# DG O-32:2

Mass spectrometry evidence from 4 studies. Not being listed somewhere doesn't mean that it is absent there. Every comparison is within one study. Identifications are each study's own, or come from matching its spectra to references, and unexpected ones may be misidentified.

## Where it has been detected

skeletal muscle (Danio rerio) [1 study]
blood plasma (Homo sapiens) [1 study]
A375 cells (Homo sapiens) [1 study]
MIA PaCa-2 cells (Homo sapiens) [1 study]